Title: Protein content of cells dissociated from mouse kidney (total lysate) [1-204 of 2252]

Mouse kidneys were mechanically broken up into a single-cell suspension, and the cells were lysed whole and analysed by label-free mass spectrometry. This total lysate served as the reference for a method that captures nucleic acid-binding proteins from the same organs after formaldehyde crosslinking.

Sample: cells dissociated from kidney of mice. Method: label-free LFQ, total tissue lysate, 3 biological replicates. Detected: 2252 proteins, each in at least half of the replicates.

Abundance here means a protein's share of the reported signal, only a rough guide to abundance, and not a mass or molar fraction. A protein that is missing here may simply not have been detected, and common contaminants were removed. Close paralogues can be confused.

Atp5f1b (ATP synthase F(1) complex catalytic subunit beta, mitochondrial): 2.5%; Atp5f1a (ATP synthase F(1) complex subunit alpha, mitochondrial): 2.3%; Atp1a1 (Sodium/potassium-transporting ATPase subunit alpha-1): 1.9%; Acsm2 (Acyl-coenzyme A synthetase ACSM2, mitochondrial): 1.8%; Aco2 (Aconitate hydratase, mitochondrial): 1.6%; Aldh6a1 (Methylmalonate-semialdehyde/malonate-semialdehyde dehydrogenase [acylating], mitochondrial): 1.5%; Hspd1 (60 kDa heat shock protein, mitochondrial): 1.5%; Mdh2 (Malate dehydrogenase, mitochondrial): 1.5%; Slc25a5 (ADP/ATP translocase 2): 1.4%; Idh2 (Isocitrate dehydrogenase [NADP], mitochondrial): 1.3%; Pc (Pyruvate carboxylase, mitochondrial): 1.2%; Got2 (Aspartate aminotransferase, mitochondrial): 1.2%; Acadm (Medium-chain specific acyl-CoA dehydrogenase, mitochondrial): 1%; Glud1 (Glutamate dehydrogenase 1, mitochondrial): 0.96%; Sdha (Succinate dehydrogenase [ubiquinone] flavoprotein subunit, mitochondrial): 0.95%; Aldh2 (Aldehyde dehydrogenase, mitochondrial): 0.89%; Vdac1 (Non-selective voltage-gated ion channel VDAC1): 0.85%; Atp5f1c (ATP synthase F(1) complex subunit gamma, mitochondrial): 0.81%; Ogdh (2-oxoglutarate dehydrogenase complex component E1): 0.75%; Acaa2 (3-ketoacyl-CoA thiolase, mitochondrial): 0.74%; Etfa (Electron transfer flavoprotein subunit alpha, mitochondrial): 0.74%; Lrp2 (Low-density lipoprotein receptor-related protein 2): 0.72%; Etfb (Electron transfer flavoprotein subunit beta): 0.71%; Uqcrc1 (Cytochrome b-c1 complex subunit 1, mitochondrial): 0.71%.
Sardh (Sarcosine dehydrogenase, mitochondrial): 0.71%; Atp5pd (ATP synthase peripheral stalk subunit d, mitochondrial): 0.67%; Ndufs1 (NADH-ubiquinone oxidoreductase 75 kDa subunit, mitochondrial): 0.6%; Cox5a (Cytochrome c oxidase subunit 5A, mitochondrial): 0.59%; Hadh (Hydroxyacyl-coenzyme A dehydrogenase, mitochondrial): 0.59%; Hspa9 (Stress-70 protein, mitochondrial): 0.58%; Oxct1 (Succinyl-CoA:3-ketoacid coenzyme A transferase 1, mitochondrial): 0.57%; Cox4i1 (Cytochrome c oxidase subunit 4 isoform 1, mitochondrial): 0.57%; Uqcrc2 (Cytochrome b-c1 complex subunit 2, mitochondrial): 0.52%; Atp5po (ATP synthase peripheral stalk subunit OSCP, mitochondrial): 0.52%; Gatm (Glycine amidinotransferase, mitochondrial): 0.51%; Cat (Catalase): 0.51%; Gatd3 (Glutamine amidotransferase-like class 1 domain-containing protein 3, mitochondrial): 0.5%; Hadha (Trifunctional enzyme subunit alpha, mitochondrial): 0.49%; Atp1b1 (Sodium/potassium-transporting ATPase subunit beta-1): 0.49%; Suclg2 (Succinate--CoA ligase [GDP-forming] subunit beta, mitochondrial): 0.48%; Slc25a3 (Solute carrier family 25 member 3): 0.48%; Bphl (Serine hydrolase BPHL): 0.46%; Fh (Fumarate hydratase, mitochondrial): 0.46%; Pcca (Propionyl-CoA carboxylase alpha chain, mitochondrial): 0.46%; Glyat (Glycine N-acyltransferase): 0.44%; Ehhadh (Peroxisomal bifunctional enzyme): 0.44%; Keg1 (Glycine N-acyltransferase-like protein Keg1): 0.43%; Acadvl (Very long-chain specific acyl-CoA dehydrogenase, mitochondrial): 0.43%.
Aldob (Fructose-bisphosphate aldolase B): 0.43%; Acss1 (Acetyl-coenzyme A synthetase 2-like, mitochondrial): 0.42%; Dld (Dihydrolipoyl dehydrogenase, mitochondrial): 0.42%; Atp5pb (ATP synthase peripheral stalk subunit b, mitochondrial): 0.42%; Acadl (Long-chain specific acyl-CoA dehydrogenase, mitochondrial): 0.41%; Aadat (Kynurenine/alpha-aminoadipate aminotransferase, mitochondrial): 0.41%; Hba (Hemoglobin subunit alpha): 0.41%; Acat1 (Acetyl-CoA acetyltransferase, mitochondrial): 0.4%; Abat (4-aminobutyrate aminotransferase, mitochondrial): 0.4%; Sdhb (Succinate dehydrogenase [ubiquinone] iron-sulfur subunit, mitochondrial): 0.4%; Pdha1 (Pyruvate dehydrogenase E1 component subunit alpha, somatic form, mitochondrial): 0.39%; Acsl1 (Long-chain-fatty-acid--CoA ligase 1): 0.38%; Akr1a1 (Aldo-keto reductase family 1 member A1): 0.37%; Ndufs2 (NADH dehydrogenase [ubiquinone] iron-sulfur protein 2, mitochondrial): 0.37%; Prdx5 (Peroxiredoxin-5, mitochondrial): 0.37%; Phb2 (Prohibitin-2): 0.37%; Mccc1 (Methylcrotonoyl-CoA carboxylase subunit alpha, mitochondrial): 0.36%; Hadhb (Trifunctional enzyme subunit beta, mitochondrial): 0.36%; Echs1 (Enoyl-CoA hydratase, mitochondrial): 0.35%; Oat (Ornithine aminotransferase, mitochondrial): 0.35%; Ndufv1 (NADH dehydrogenase [ubiquinone] flavoprotein 1, mitochondrial): 0.35%; Slc25a4 (ADP/ATP translocase 1): 0.34%; Idh3a (Isocitrate dehydrogenase [NAD] subunit alpha, mitochondrial): 0.34%; Acsm1 (Acyl-coenzyme A synthetase ACSM1, mitochondrial): 0.33%.
Aifm1 (Apoptosis-inducing factor 1, mitochondrial): 0.33%; Bdh1 (D-beta-hydroxybutyrate dehydrogenase, mitochondrial): 0.33%; Hspe1 (10 kDa heat shock protein, mitochondrial): 0.33%; Vdac2 (Non-selective voltage-gated ion channel VDAC2): 0.32%; Sucla2 (Succinate--CoA ligase [ADP-forming] subunit beta, mitochondrial): 0.32%; Hsd3b4 (NADPH-dependent 3-keto-steroid reductase Hsd3b4): 0.31%; Pccb (Propionyl-CoA carboxylase beta chain, mitochondrial): 0.31%; Uqcrb (Cytochrome b-c1 complex subunit 7): 0.3%; Mtco2 (Cytochrome c oxidase subunit 2): 0.3%; Actg1 (Actin, cytoplasmic 2): 0.3%; Aldh7a1 (Alpha-aminoadipic semialdehyde dehydrogenase): 0.3%; Immt (MICOS complex subunit Mic60): 0.3%; Chdh (Choline dehydrogenase, mitochondrial): 0.29%; Slc27a2 (Long-chain fatty acid transport protein 2): 0.29%; Aldh4a1 (Delta-1-pyrroline-5-carboxylate dehydrogenase, mitochondrial): 0.29%; Ces1d (Carboxylesterase 1D): 0.28%; Hspa5 (Endoplasmic reticulum chaperone BiP): 0.28%; P4hb (Protein disulfide-isomerase): 0.28%; Sod2 (Superoxide dismutase [Mn], mitochondrial): 0.28%; Hibadh (3-hydroxyisobutyrate dehydrogenase, mitochondrial): 0.27%; Lrpprc (Leucine-rich PPR motif-containing protein, mitochondrial): 0.27%; Prdx3 (Thioredoxin-dependent peroxide reductase, mitochondrial): 0.27%; Trap1 (Heat shock protein 75 kDa, mitochondrial): 0.27%; Ndufv2 (NADH dehydrogenase [ubiquinone] flavoprotein 2, mitochondrial): 0.26%.
Aldh9a1 (4-trimethylaminobutyraldehyde dehydrogenase): 0.26%; Pdhb (Pyruvate dehydrogenase E1 component subunit beta, mitochondrial): 0.26%; Phb1 (Prohibitin 1): 0.26%; Cdh16 (Cadherin-16): 0.25%; Usp48 (Ubiquitin carboxyl-terminal hydrolase 48): 0.25%; Mccc2 (Methylcrotonoyl-CoA carboxylase beta chain, mitochondrial): 0.25%; Suclg1 (Succinate--CoA ligase [ADP/GDP-forming] subunit alpha, mitochondrial): 0.25%; Hspa8 (Heat shock cognate 71 kDa protein): 0.25%; Eno1 (Alpha-enolase): 0.25%; Mep1a (Meprin A subunit alpha): 0.24%; Idh1 (Isocitrate dehydrogenase [NADP] cytoplasmic): 0.24%; Cyc1 (Cytochrome c1, heme protein, mitochondrial): 0.24%; Mmut (Methylmalonyl-CoA mutase, mitochondrial): 0.24%; Acads (Short-chain specific acyl-CoA dehydrogenase, mitochondrial): 0.24%; Hsp90b1 (Endoplasmin): 0.23%; Gpx1 (Glutathione peroxidase 1): 0.23%; Etfdh (Electron transfer flavoprotein-ubiquinone oxidoreductase, mitochondrial): 0.22%; Anpep (Aminopeptidase N): 0.22%; Dlat (Dihydrolipoyllysine-residue acetyltransferase component of pyruvate dehydrogenase complex, mitochondrial): 0.22%; Mpc2 (Mitochondrial pyruvate carrier 2): 0.22%; Tufm (Elongation factor Tu, mitochondrial): 0.22%; Pdzk1 (Na(+)/H(+) exchange regulatory cofactor NHE-RF3): 0.22%; Cox6a1 (Cytochrome c oxidase subunit 6A1, mitochondrial): 0.22%; Ndufa10 (NADH dehydrogenase [ubiquinone] 1 alpha subcomplex subunit 10, mitochondrial): 0.22%.
Idh3g (Isocitrate dehydrogenase [NAD] subunit gamma 1, mitochondrial): 0.22%; Cisd1 (CDGSH iron-sulfur domain-containing protein 1): 0.22%; Bcat2 (Branched-chain-amino-acid aminotransferase, mitochondrial): 0.22%; Cpt2 (Carnitine O-palmitoyltransferase 2, mitochondrial): 0.21%; Ass1 (Argininosuccinate synthase): 0.21%; Uqcrh (Cytochrome b-c1 complex subunit 6, mitochondrial): 0.21%; Ivd (Isovaleryl-CoA dehydrogenase, mitochondrial): 0.2%; Slc25a10 (Mitochondrial dicarboxylate carrier): 0.2%; Aass (Alpha-aminoadipic semialdehyde synthase, mitochondrial): 0.2%; Cox6b1 (Cytochrome c oxidase subunit 6B1): 0.2%; Tpi1 (Triosephosphate isomerase): 0.2%; Ppia (Peptidyl-prolyl cis-trans isomerase A): 0.19%; Pdia3 (Protein disulfide-isomerase A3): 0.19%; Ndufs3 (NADH dehydrogenase [ubiquinone] iron-sulfur protein 3, mitochondrial): 0.19%; Vwa8 (von Willebrand factor A domain-containing protein 8): 0.19%; Ndufb9 (NADH dehydrogenase [ubiquinone] 1 beta subcomplex subunit 9): 0.19%; Slc5a2 (Sodium/glucose cotransporter 2): 0.18%; Atp5pf (ATP synthase peripheral stalk subunit F6, mitochondrial): 0.18%; Acox1 (Peroxisomal acyl-coenzyme A oxidase 1): 0.18%; Sqor (Sulfide:quinone oxidoreductase, mitochondrial): 0.18%; Dlst (Dihydrolipoyllysine-residue succinyltransferase component of 2-oxoglutarate dehydrogenase complex, mitochondrial): 0.18%; Ndufa12 (NADH dehydrogenase [ubiquinone] 1 alpha subcomplex subunit 12): 0.18%; Gapdh (Glyceraldehyde-3-phosphate dehydrogenase): 0.17%; Ugt3a2 (UDP-glucuronosyltransferase 3A2): 0.17%.
Cryzl2 (Quinone oxidoreductase-like protein 2): 0.17%; Ugt1a7 (UDP-glucuronosyltransferase 1A7): 0.17%; Pgk1 (Phosphoglycerate kinase 1): 0.17%; Akr7a2 (Aflatoxin B1 aldehyde reductase member 2): 0.17%; Slc25a13 (Electrogenic aspartate/glutamate antiporter SLC25A13, mitochondrial): 0.17%; Selenbp1/Selenbp2 (Methanethiol oxidase): 0.16%; Cubn (Cubilin): 0.16%; Atp5mg (ATP synthase F(0) complex subunit g, mitochondrial): 0.16%; Prodh (Proline dehydrogenase 1, mitochondrial): 0.16%; Ldhb (L-lactate dehydrogenase B chain): 0.16%; Ndufa5 (NADH dehydrogenase [ubiquinone] 1 alpha subcomplex subunit 5): 0.15%; Ldhd (Probable D-lactate dehydrogenase, mitochondrial): 0.15%; Gls (Glutaminase kidney isoform, mitochondrial): 0.15%; Calr (Calreticulin): 0.15%; Nudt19 (Acyl-coenzyme A diphosphatase NUDT19): 0.15%; Ggt1 (Glutathione hydrolase 1 proenzyme): 0.15%; Cyb5a (Cytochrome b5): 0.15%; Mdh1 (Malate dehydrogenase, cytoplasmic): 0.15%; Eci1 (Enoyl-CoA delta isomerase 1, mitochondrial): 0.15%; Atp5mf (ATP synthase F(0) complex subunit f, mitochondrial): 0.15%; Slc25a12 (Electrogenic aspartate/glutamate antiporter SLC25A12, mitochondrial): 0.15%; Lonp1 (Lon protease homolog, mitochondrial): 0.15%; Decr1 (2,4-dienoyl-CoA reductase [(3E)-enoyl-CoA-producing], mitochondrial): 0.15%; Ppa2 (Inorganic pyrophosphatase 2, mitochondrial): 0.14%.
Mtarc2 (Mitochondrial amidoxime reducing component 2): 0.14%; Acad10 (Acyl-CoA dehydrogenase family member 10): 0.14%; Ethe1 (Persulfide dioxygenase ETHE1, mitochondrial): 0.14%; Ndufa6 (NADH dehydrogenase [ubiquinone] 1 alpha subcomplex subunit 6): 0.14%; Ndufa9 (NADH dehydrogenase [ubiquinone] 1 alpha subcomplex subunit 9, mitochondrial): 0.13%; Mep1b (Meprin A subunit beta): 0.13%; Slc25a11 (Mitochondrial 2-oxoglutarate/malate carrier protein): 0.13%; Uqcrfs1 (Cytochrome b-c1 complex subunit Rieske, mitochondrial): 0.13%; Gcdh (Glutaryl-CoA dehydrogenase, mitochondrial): 0.13%; Nipsnap1 (Protein NipSnap homolog 1): 0.13%; Uqcrq (Cytochrome b-c1 complex subunit 8): 0.13%; Samm50 (Sorting and assembly machinery component 50 homolog): 0.13%; Ndufa8 (NADH dehydrogenase [ubiquinone] 1 alpha subcomplex subunit 8): 0.13%; Cox5b (Cytochrome c oxidase subunit 5B, mitochondrial): 0.13%; Agxt2 (Alanine--glyoxylate aminotransferase 2, mitochondrial): 0.13%; Isoc2a (Isochorismatase domain-containing protein 2A): 0.13%; Acad9 (Complex I assembly factor ACAD9, mitochondrial): 0.13%; Hao2 (2-Hydroxyacid oxidase 2): 0.13%; Ak2 (Adenylate kinase 2, mitochondrial): 0.12%; Fbp1 (Fructose-1,6-bisphosphatase 1): 0.12%; Kyat3 (Kynurenine--oxoglutarate transaminase 3): 0.12%; Atp5f1d (ATP synthase F(1) complex subunit delta, mitochondrial): 0.12%; Ak4 (Adenylate kinase 4, mitochondrial): 0.12%; Gpd2 (Glycerol-3-phosphate dehydrogenase, mitochondrial): 0.12%.
Iars2 (Isoleucine--tRNA ligase, mitochondrial): 0.12%; Ndufa13 (NADH dehydrogenase [ubiquinone] 1 alpha subcomplex subunit 13): 0.12%; Acadsb (Short/branched chain specific acyl-CoA dehydrogenase, mitochondrial): 0.12%; Acot2 (Acyl-coenzyme A thioesterase 2, mitochondrial): 0.12%; Lap3 (Cytosol aminopeptidase): 0.12%; Ndufa4 (Cytochrome c oxidase subunit NDUFA4): 0.11%; Adhfe1 (Hydroxyacid-oxoacid transhydrogenase, mitochondrial): 0.11%; Rida (2-iminobutanoate/2-iminopropanoate deaminase): 0.11%; Shmt2 (Serine hydroxymethyltransferase, mitochondrial): 0.11%; Hmgcl (Hydroxymethylglutaryl-CoA lyase, mitochondrial): 0.11%; Hint2 (Adenosine 5'-monophosphoramidase HINT2): 0.11%; Dmgdh (Dimethylglycine dehydrogenase, mitochondrial): 0.11%.

Mitochondrial energy and fatty-acid oxidation enzymes dominate, as expected for proximal tubule cells, alongside tubular markers such as megalin (Lrp2), glycine amidinotransferase and aldolase B.